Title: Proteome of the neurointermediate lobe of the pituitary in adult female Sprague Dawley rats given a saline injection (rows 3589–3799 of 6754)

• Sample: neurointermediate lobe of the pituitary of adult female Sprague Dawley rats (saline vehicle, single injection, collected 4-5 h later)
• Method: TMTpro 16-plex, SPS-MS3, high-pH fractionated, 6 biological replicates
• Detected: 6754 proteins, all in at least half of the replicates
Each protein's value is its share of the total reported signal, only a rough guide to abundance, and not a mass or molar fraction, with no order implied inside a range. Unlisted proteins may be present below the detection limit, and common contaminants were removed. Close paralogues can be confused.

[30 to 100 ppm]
Alpha/beta hydrolase domain-containing protein 17A (Abhd17a); Acyl-CoA dehydrogenase family member 11 (Acad11); Acyl-CoA thioesterase 11 (Acot11); Actin-related protein 1B (Actr1b); ADAM metallopeptidase domain 9 (Adam9); ArfGAP with dual PH domains 1 (Adap1); Adiponectin receptor 1 (Adipor1); Argonaute RISC component 1 (Ago1); 1-acyl-sn-glycerol-3-phosphate acyltransferase delta (Agpat4); Apoptosis-inducing factor, mitochondria-associated 2 (Aifm2); A-kinase-anchoring protein 10 (Akap10); A-kinase anchor protein 8 (Akap8); Aldo-keto reductase family 7 member A3 (Akr7a3); AKT1 substrate 1 (Akt1s1); ALG5, dolichyl-phosphate beta-glucosyltransferase (Alg5); AMP deaminase 3 (Ampd3); Ankyrin repeat domain 13 family, member D (Predicted) (Ankrd13d); Adaptor-related protein complex 3 subunit sigma 2 (Ap3s2); Rho GTPase-activating protein 23 (Arhgap23); Arf-GAP with SH3 domain, ANK repeat and PH domain-containing protein 1 (Asap1); Ubiquitin-like protein ATG12 (Atg12); ATPase H+-transporting V1 subunit G1 (Atp6v1g1); ATP synthase mitochondrial F1 complex assembly factor 2 (Atpaf2).
Bardet-Biedl syndrome 4 (Bbs4); Bardet-Biedl syndrome 7 protein homolog (Bbs7); Breakpoint cluster region protein (Bcr); Vesicle transport protein SEC20 (Bnip1); Golgi-resident adenosine 3',5'-bisphosphate 3'-phosphatase (Bpnt2); Bromodomain containing 3 (Predicted), isoform CRA_b (Brd3); BSD domain-containing 1 (Bsdc1); Cytosolic arginine sensor for mTORC1 subunit 2 (Castor2); CACN subunit beta-associated regulatory protein (Cbarp); Core-binding factor subunit beta (Cbfb); Coiled-coil domain-containing 124 (Ccdc124); Coiled-coil domain-containing protein 127 (Ccdc127); Tetraspanin (Cd82); Parafibromin (Cdc73); Cadherin 19 (Cdh19); Metal transporter CNNM2 (Cnnm2); CCR4-NOT transcription complex subunit 7 (Cnot7); Collagen alpha-1(XII) chain (Col12a1); COMM domain-containing 4 (Commd4); Catechol-O-methyltransferase domain containing 1 (Predicted), isoform CRA_a (Comtd1); COP9 (Constitutive photomorphogenic) homolog, subunit 7b (Arabidopsis thaliana) (Predicted), isoform CRA_b (Cops7b); COPI coat complex subunit zeta 1 (Copz1); Coatomer subunit zeta (Copz2).
Coronin (Coro2a); Carboxypeptidase N subunit 2 (Cpn2); Cysteine and glycine-rich protein 2 (Csrp2); Di-N-acetylchitobiase (Ctbs); Catenin delta-2 (Ctnnd2); Pro-cathepsin H (Ctsh); Cytohesin-2 (Cyth2); Dysbindin domain-containing protein 1 (Dbndd1); Neuronal migration protein doublecortin (Dcx); RNA helicase (Ddx42); Diacylglycerol kinase beta (Dgkb); Dihydrofolate reductase (Dhfr); Death inducer-obliterator 1 (Dido1); Disks large homolog 3 (Dlg3); Inactive dipeptidyl peptidase 10 (Dpp10); Developmentally-regulated GTP-binding protein 1 (Drg1); Dynein light chain 1, cytoplasmic (Dynll1); EEF1A lysine methyltransferase 2 (Eef1akmt2); EF-hand calcium-binding domain 14 (Efcab14); Translation initiation factor eIF-2B subunit beta (Eif2b2); ELAV-like protein (Elavl2); Elongin-C (Eloc); ER membrane protein complex subunit 10 (Emc10).
Ena/VASP-like protein (Evl); Exosome component 3 (Exosc3); Coagulation factor X (F10); F-box only protein 3 (Fbxo3); Alpha-ketoglutarate-dependent dioxygenase FTO (Fto); FXYD domain-containing ion transport regulator 6 (Fxyd6); Large ribosomal subunit protein mL64 (Gadd45gip1); Galanin peptides (Gal); H/ACA ribonucleoprotein complex subunit 1 (Gar1); GATA zinc finger domain-containing 2B (Gatad2b); Lysophospholipase D GDPD1 (Gdpd1); ADP-ribosylation factor-binding protein GGA3 (Gga3); Gamma-glutamyl hydrolase (Ggh); Gid8; Glycerol kinase (Gk); FKBP-associated protein, isoform CRA_a (Glmn); Glycosyltransferase 8 domain-containing protein 1 (Glt8d1); Glycolipid transfer protein (GLTP); G-rich RNA sequence-binding factor 1 (Grsf1); General transcription factor IIF subunit 1 (Gtf2f1); General transcription factor IIF subunit 2 (Gtf2f2); HAUS augmin-like complex, subunit 7 (Haus7); Histone deacetylase 5 (Hdac5).
Heparan sulfate 2-O-sulfotransferase 1 (Hs2st1); Heat shock factor-binding protein 1 (Hsbp1); Isopentenyl-diphosphate Delta-isomerase (Idi1); Intraflagellar transport 122 (Ift122); Intraflagellar transport 27 (Ift27); Protein jagunal homolog 1 (Jagn1); Jupiter microtubule associated homolog 1 (Jpt1); Potassium voltage-gated channel subfamily KQT member 2 (Kcnq2); KIF-binding protein (Kif1bp); KRIT1, ankyrin repeat-containing (Krit1); Keratin, type I cytoskeletal 19 (Krt19); Nuclease-sensitive element-binding protein 1-like (LOC100912427); Spermidine synthase (LOC100912604); Lysophospholipid acyltransferase 5 (Lpcat3); Lipoma-preferred partner homolog (Lpp); Cation-dependent mannose-6-phosphate receptor (M6pr); Metallo-beta-lactamase domain-containing 2 (Mblac2); Ubiquitin carboxyl-terminal hydrolase MINDY-1 (Mindy1); Meiosis regulator for oocyte development (Mios); Mannose-P-dolichol utilization defect 1 protein (Mpdu1); Mitochondrial ribosomal protein L19 (Mrpl19); Mitochondrial ribosomal protein L21 (Mrpl21); Large ribosomal subunit protein mL37 (Mrpl37).
ATP synthase F(0) complex subunit 8 (Mt-atp8); 5,10-methylenetetrahydrofolate reductase (NADPH) (Predicted), isoform CRA_d (Mthfr); Myoferlin (Myof); Neurobeachin-like 1 (Nbeal1); Nuclear receptor coactivator 5 (Ncoa5); NADH dehydrogenase [ubiquinone] 1 beta subcomplex subunit 11, mitochondrial (Ndufb11); NHL repeat-containing 3 (Nhlrc3); Neuroligin-3 (Nlgn3); Neuronal pentraxin-2 (Nptx2); 7-methylguanosine phosphate-specific 5'-nucleotidase (Nt5c3b); Neurotrimin (Ntm); Nucleoporin 37 (Nup37); Nuclear pore complex protein Nup50 (Nup50); Occludin (Ocln); Noelin-2 (Olfm2); Oxysterol-binding protein-related protein 1 (Osbpl1a); Protein PALS1 (Pals1); Protocadherin 7 (Pcdh7); Peroxisomal membrane protein PEX14 (Pex14); Peptidoglycan recognition protein 2 (Pglyrp2); Phosphatidylinositol 5-phosphate 4-kinase type-2 alpha (Pip4k2a); 5'-3' exonuclease PLD3 (Pld3); Pleckstrin homology domain-containing A6 (Plekha6).
Multifunctional procollagen lysine hydroxylase and glycosyltransferase LH3 (Plod3); DNA polymerase delta-interacting protein 3 (Poldip3); Polymerase (RNA) II (DNA directed) polypeptide C, 33kDa (Polr2c); Nuclear envelope pore membrane protein POM 121 (Pom121); Phosphopantothenoylcysteine decarboxylase (Ppcdc); Serine/threonine-protein phosphatase 2B catalytic subunit beta isoform (Ppp3cb); Serine/threonine-protein phosphatase (Ppp3cc); PRP31 pre-mRNA processing factor 31 homolog (Yeast) (Predicted) (Prpf31); Proteasome subunit beta type-10 (Psmb10); Pumilio RNA-binding family member 2 (Pum2); RAB11 family-interacting protein 5 (Rab11fip5); Ras-related protein Rab-8B (Rab8b); RAD23 homolog A, nucleotide excision repair protein (Rad23a); RAN-binding protein 9 (Ranbp9); Ras-related protein Rap-2b (Rap2b); Rap guanine nucleotide exchange factor 2 (Rapgef2); RNA-binding motif protein 6 (Rbm6); GTP-binding protein REM 2 (Rem2); RALBP1 associated Eps domain containing protein 2 (Reps2); Similar to RIKEN cDNA 1700037H04 (RGD1311739); Replication timing regulatory factor 1 (Rif1); Regulator of microtubule dynamics protein 2 (Rmdn2); Ribonuclease 4 (Rnase4).
RNA-binding protein with serine-rich domain 1 (Rnps1); Ab2-073 (Rpl7-ps3); RUN and FYVE domain-containing 1 (Rufy1); S100 calcium binding protein A16 (Predicted), isoform CRA_a (S100a16); Protein S100-A6 (S100a6); Scavenger receptor class F, member 2 (Scarf2); Syndecan-4 (Sdc4); Signal peptidase complex catalytic subunit SEC11C (Sec11c); Selenoprotein W (Selenow); Serpin family F member 2 (Serpinf2); Sideroflexin-5 (Sfxn5); Small glutamine-rich tetratricopeptide repeat-containing protein beta (Sgtb); SH3 and PX domains 2B (Sh3pxd2b); Monocarboxylate transporter 1 (Slc16a1); Anion exchange protein 3 (Slc4a3); SMCR8-C9orf72 complex subunit (Smcr8); Signal peptidase complex subunit 3 (Spcs3); Translocon-associated protein subunit delta (Ssr4); Sulfatase modifying factor 1 (Predicted) (Sumf1); Synaptotagmin-9 (Syt9); TBC1 domain family, member 23 (Tbc1d23); Transducin (beta)-like 1 X-linked (Tbl1x); FAST kinase domain-containing protein 4 (Tbrg4).
Tuftelin-interacting protein 11 (Tfip11); Thrombospondin type 1 domain-containing 7B (Thsd7b); Mitochondrial import inner membrane translocase subunit Tim22 (Timm22); Transmembrane protein with EGF-like and two follistatin-like domains 2 (Tmeff2); Transmembrane protein 132C (Tmem132c); Transmembrane protein 43 (Tmem43); Tripartite motif-containing 33 (Trim33); Thioredoxin domain-containing protein 12 (Txndc12); Thioredoxin reductase 2, mitochondrial (Txnrd2); tRNA-yW synthesizing protein 1 homolog (Tyw1); UBX domain-containing protein 1 (Ubxn1); Ubiquitin carboxyl-terminal hydrolase 10 (Usp10); Vesicle-associated membrane protein 4 (Vamp4); Vasodilator-stimulated phosphoprotein (Vasp); Vascular endothelial growth factor A (Vegfa); Vacuolar protein sorting 13 homolog D (Vps13d); Tryptophan--tRNA ligase (Wars2); WD repeat domain 20 (Wdr20); WD repeat domain 41 (Wdr41); WD repeat domain 82 (Wdr82); Zinc binding alcohol dehydrogenase, domain containing 2 (Predicted) (Zadh2); Zinc finger CCCH domain-containing protein 14 (Zc3h14); Zyg-11-related, cell cycle regulator (Zer1).
Similar to Zinc finger protein 208 (Zfp229); Zinc finger protein 483 (Zfp483); Zinc finger FYVE-type-containing 1 (Zfyve1); Zinc finger MYM-type-containing 4 (Zmym4).